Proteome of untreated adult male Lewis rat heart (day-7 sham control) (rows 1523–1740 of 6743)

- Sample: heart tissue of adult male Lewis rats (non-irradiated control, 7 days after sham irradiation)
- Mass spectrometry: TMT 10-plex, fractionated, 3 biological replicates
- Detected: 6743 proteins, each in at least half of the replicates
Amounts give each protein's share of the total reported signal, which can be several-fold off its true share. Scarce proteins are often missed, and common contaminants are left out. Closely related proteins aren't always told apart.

| rank | symbol | accession | amount (ppm) |
| --- | --- | --- | --- |
| 1523 | Prpf6 | A1A5S1 | 100 |
| 1524 | Ampd3 | O09178 | 100 |
| 1525 | Cmas | Q5M963 | 100 |
| 1526 | H2afv | D4AEC0 | 100 |
| 1527 | Slc25a10 | O89035 | 100 |
| 1528 | Hspb3 | G3V7G6 | 100 |
| 1529 | Myo1d | Q63357 | 100 |
| 1530 | Yars2 | Q5I0L3 | 100 |
| 1531 | Mt-nd1 | P03889 | 100 |
| 1532 | Synj2bp | Q9WVJ4 | 100 |
| 1533 | Rps5 | B0BN81 | 100 |
| 1534 | Abcb10 | Q5FVL8 | 100 |
| 1535 | Papln | D3ZD40 | 100 |
| 1536 | Tinagl1 | Q4V8N0 | 100 |
| 1537 | Gnb1 | P54311 | 100 |
| 1538 | Trim25 | D4A9N5 | 100 |
| 1539 | Set | B0BMV1 | 100 |
| 1540 | Micall1 | D3ZQL6 | 100 |
| 1541 | Icam2 | Q6AXM6 | 100 |
| 1542 | Ddt | A0A0F7RQJ6 | 100 |
| 1543 | Cds2 | Q91XU8 | 100 |
| 1544 | Tmx4 | G3V912 | 100 |
| 1545 | Mcee | D4A197 | 100 |
| 1546 | Polr2a | D4A5A6 | 100 |
| 1547 | Tefm | A0A0G2JYK4 | 100 |
| 1548 | Ap1m1 | Q32Q06 | 100 |
| 1549 | Snrpd2 | B5DES0 | 100 |
| 1550 | Slc25a22 | A0A0G2K5L2 | 100 |
| 1551 | Golga2 | A0A0G2K977 | 100 |
| 1552 | Dstn | Q7M0E3 | 100 |
| 1553 | pRM10 | Q9Z0U8 | 100 |
| 1554 | Vnn1 | Q4KLZ0 | 100 |
| 1555 | Mrpl48 | D3ZDX7 | 100 |
| 1556 | Scfd1 | Q62991 | 100 |
| 1557 | Lasp1 | Q99MZ8 | 100 |
| 1558 | Gatb | M0R4L6 | 100 |
| 1559 | COI | Q8SEZ6 | 100 |
| 1560 | Scrn3 | A0A0G2K189 | 100 |
| 1561 | Faf1 | F1LSQ0 | 100 |
| 1562 | Atp6v1c1 | Q5FVI6 | 100 |
| 1563 | Rtca | Q68FS8 | 100 |
| 1564 | Zc3h15 | Q6U6G5 | 100 |
| 1565 | Cox6a1 | P10818 | 100 |
| 1566 | Mrpl13 | Q5XFW4 | 100 |
| 1567 | Lsamp | Q62813 | 100 |
| 1568 | Grsf1 | F1LRK4 | 100 |
| 1569 | Aqp1 | P29975 | 100 |
| 1570 | Arhgap10 | D4AB50 | 100 |
| 1571 | Stxbp1 | P61765 | 100 |
| 1572 | Cygb | A0A1K0GY57 | 100 |
| 1573 | Lrrc47 | F1LT49 | 100 |
| 1574 | Swap70 | D3ZRE7 | 100 |
| 1575 | Plpbp | D3ZCA0 | 100 |
| 1576 | Slc25a24 | B1WC67 | 100 |
| 1577 | M0R6B4 | M0R6B4 | 100 |
| 1578 | Cpd | F1LPC6 | 100 |
| 1579 | Abcf2 | A0A096MIV5 | 100 |
| 1580 | Sdr39u1 | D3ZYY0 | 100 |
| 1581 | Cd81 | Q6P9V1 | 100 |
| 1582 | Actr2 | Q5M7U6 | 100 |
| 1583 | Cad | D4A8A0 | 100 |
| 1584 | Mrpl24 | Q66H47 | 100 |
| 1585 | Lamp1 | P14562 | 100 |
| 1586 | Col18a1 | F1LR02 | 100 |
| 1587 | Sts | G3V9E5 | 100 |
| 1588 | Fbxo6 | Q923V4 | 100 |
| 1589 | Trim54 | Q5XIH6 | 100 |
| 1590 | Sbds | Q5RK30 | 100 |
| 1591 | Mapre3 | Q5XIT1 | 100 |
| 1592 | Api5 | B1WC49 | 100 |
| 1593 | Efr3a | D4ADS9 | 100 |
| 1594 | Skp1 | A0A0G2K4X8 | 100 |
| 1595 | Tiprl | A2VCX1 | 100 |
| 1596 | Col3a1 | P13941 | 100 |
| 1597 | Psmd9 | G3V9P0 | 100 |
| 1598 | Agpat3 | G3V648 | 100 |
| 1599 | Gna11 | Q9JID2 | 99 |
| 1600 | Setd3 | G3V6U9 | 99 |
| 1601 | Psmd14 | Q4V8E2 | 99 |
| 1602 | Txnrd1 | O89049 | 99 |
| 1603 | Ufd1 | Q9ES53 | 99 |
| 1604 | Dock1 | D3ZZW1 | 99 |
| 1605 | Snrnp70 | B2RZ74 | 99 |
| 1606 | Hint2 | D4AB01 | 99 |
| 1607 | Nudt13 | M0R515 | 99 |
| 1608 | Pds5b | D3ZU56 | 99 |
| 1609 | Gsk3b | P18266 | 99 |
| 1610 | Plin5 | M0R7Z9 | 99 |
| 1611 | Cd1d1 | G3V837 | 99 |
| 1612 | Atp1a3 | P06687 | 99 |
| 1613 | Hsd11b1 | P16232 | 98 |
| 1614 | Hspa2 | P14659 | 98 |
| 1615 | Ptgfrn | F1M790 | 98 |
| 1616 | Ptgr2 | Q5BK81 | 98 |
| 1617 | Klc4 | Q5PQM2 | 98 |
| 1618 | Spcs2 | D3ZD11 | 98 |
| 1619 | Qrsl1 | Q5FWT5 | 98 |
| 1620 | Pex19 | A0A0G2JY69 | 98 |
| 1621 | Tmod3 | Q6AXW2 | 98 |
| 1622 | Cryz | Q6AYT0 | 98 |
| 1623 | Mrpl15 | A0A0G2K9B4 | 98 |
| 1624 | Trip12 | A0A1W2Q676 | 98 |
| 1625 | Pacs1 | O88588 | 97 |
| 1626 | Dars2 | Q3KRD0 | 97 |
| 1627 | Crk | Q63768 | 97 |
| 1628 | Pdlim7 | Q9Z1Z9 | 97 |
| 1629 | Srp54 | Q6AYB5 | 97 |
| 1630 | Eif2a | D3ZUV3 | 97 |
| 1631 | Nisch | Q4G017 | 97 |
| 1632 | Klhl31 | D3ZLT6 | 97 |
| 1633 | Hnrnpdl | A0A0G2KAZ7 | 97 |
| 1634 | Serpinf1 | Q80ZA3 | 97 |
| 1635 | Ptpn23 | F1M951 | 96 |
| 1636 | Atp6v0a1 | P25286 | 96 |
| 1637 | Echdc3 | Q3MIE0 | 96 |
| 1638 | Puf60 | Q9WV25 | 96 |
| 1639 | G3bp1 | D3ZYS7 | 96 |
| 1640 | Apob | Q7TMA5 | 96 |
| 1641 | U2surp | D4A4B4 | 96 |
| 1642 | Ankmy2 | A0A0G2K8N6 | 96 |
| 1643 | Akap12 | Q5QD51 | 96 |
| 1644 | Anxa7 | Q6IRJ7 | 96 |
| 1645 | Eif4a3 | Q3B8Q2 | 96 |
| 1646 | Lpin1 | A0A0G2JW03 | 96 |
| 1647 | Arhgef1 | A0A0G2JU01 | 96 |
| 1648 | Pcyt1a | P19836 | 95 |
| 1649 | Trak1 | D4ACC5 | 95 |
| 1650 | Myef2 | D4AEI5 | 95 |
| 1651 | Actr1b | B2RYJ7 | 95 |
| 1652 | Ccar1 | D4A2P1 | 95 |
| 1653 | Uba6 | D4A8H3 | 95 |
| 1654 | Pgrmc2 | Q5XIU9 | 95 |
| 1655 | Slc12a4 | Q63632 | 95 |
| 1656 | Abhd18 | D4A556 | 95 |
| 1657 | Asb2 | Q5U2S6 | 95 |
| 1658 | Tmem38a | G3V9T4 | 95 |
| 1659 | Ppp1r7 | Q5HZV9 | 95 |
| 1660 | F13a1 | G3V811 | 95 |
| 1661 | Smyd2 | Q7M6Z3 | 94 |
| 1662 | Csnk2a1 | P19139 | 94 |
| 1663 | Parp14 | F1LZ05 | 94 |
| 1664 | LOC108348180 | D4A7R0 | 94 |
| 1665 | Ermp1 | Q6UPR8 | 94 |
| 1666 | Coro1b | G3V940 | 94 |
| 1667 | Gap43 | P07936 | 94 |
| 1668 | Zyx | D4A7U1 | 94 |
| 1669 | Abcc4 | F1M3J4 | 94 |
| 1670 | Arvcf | B4F7F3 | 94 |
| 1671 | Klkb1 | P14272 | 94 |
| 1672 | Serpina6 | P31211 | 94 |
| 1673 | Rad50 | Q9JIL8 | 94 |
| 1674 | Msi2 | F1LWE6 | 94 |
| 1675 | Rbm25l1 | D3Z8R4 | 94 |
| 1676 | Scrib | D3ZWS0 | 94 |
| 1677 | Ndufaf6 | A0A0H2UI06 | 94 |
| 1678 | Slc25a46 | Q5EB62 | 94 |
| 1679 | Tecrl | D4A1Y9 | 94 |
| 1680 | Gtf2i | A0A0G2K4T7 | 94 |
| 1681 | Shank3 | Q9JLU4 | 93 |
| 1682 | Ggt5 | Q9QWE9 | 93 |
| 1683 | Stim1 | A0A0G2K5C8 | 93 |
| 1684 | Wnk1 | A0A0G2K3A0 | 93 |
| 1685 | Sec62 | Q7TP42 | 93 |
| 1686 | Rps24 | A0A0H2UHH9 | 93 |
| 1687 | Fdxr | P56522 | 93 |
| 1688 | Adk | A0A0G2JSL8 | 93 |
| 1689 | Oat | P04182 | 93 |
| 1690 | LOC687508 | M0R5K3 | 93 |
| 1691 | Mprip | A0A0G2JUR5 | 93 |
| 1692 | Htatsf1 | D4A997 | 93 |
| 1693 | Tomm5 | A0A1B0GWY3 | 93 |
| 1694 | Niban2 | B4F7E8 | 93 |
| 1695 | Kif13a | D3ZM20 | 93 |
| 1696 | Supt16h | D4A4J0 | 93 |
| 1697 | Cars | G3V9K0 | 92 |
| 1698 | Cav3 | P51638 | 92 |
| 1699 | Nefm | P12839 | 92 |
| 1700 | Atp1b3 | Q63377 | 92 |
| 1701 | Bzw1 | Q6P7P5 | 92 |
| 1702 | Coa7 | D4AC65 | 92 |
| 1703 | Stau1 | Q66HP4 | 92 |
| 1704 | Ciao3 | Q5BK18 | 92 |
| 1705 | Rabggta | Q08602 | 92 |
| 1706 | Rragc | Q0D2L6 | 92 |
| 1707 | Pter | Q63530 | 92 |
| 1708 | LOC102556337 | A0A0G2K2M2 | 92 |
| 1709 | Efl1 | D3ZXJ5 | 92 |
| 1710 | Exoc4 | Q62824 | 92 |
| 1711 | Ano10 | D3ZF54 | 92 |
| 1712 | Rpl29 | P25886 | 92 |
| 1713 | Prkca | B5DFC4 | 92 |
| 1714 | Nos3 | F1LQC7 | 92 |
| 1715 | LOC103689954 | D4A617 | 92 |
| 1716 | P97850 | P97850 | 92 |
| 1717 | Mrps30 | D4A833 | 92 |
| 1718 | Sar1a | Q6AY18 | 92 |
| 1719 | Ndufa11 | Q80W89 | 91 |
| 1720 | Arpc3 | B2GV73 | 91 |
| 1721 | Acyp2 | P35745 | 91 |
| 1722 | Pam16 | D3ZZV1 | 91 |
| 1723 | Serpina3m | F1LR92 | 91 |
| 1724 | Lrrfip2 | Q4V7E8 | 91 |
| 1725 | Erp44 | Q5VLR5 | 91 |
| 1726 | Dyrk1a | Q63470 | 91 |
| 1727 | Akt1 | P47196 | 91 |
| 1728 | Mrps23 | D3ZIN7 | 91 |
| 1729 | Acp6 | Q4FZU0 | 90 |
| 1730 | Edc4 | Q3ZAV8 | 90 |
| 1731 | Acss2 | G3V9U0 | 90 |
| 1732 | Hectd4 | F1LZX5 | 90 |
| 1733 | Myadm | Q05BA4 | 90 |
| 1734 | Itpr1 | F1LQX8 | 90 |
| 1735 | Fdps | F1LND7 | 90 |
| 1736 | Epm2aip1 | F1M471 | 90 |
| 1737 | Tmem109 | Q6AYQ4 | 90 |
| 1738 | Mrpl58 | D3ZDP2 | 90 |
| 1739 | Abcf3 | Q66H39 | 90 |
| 1740 | Serpina4 | Q5M8C3 | 90 |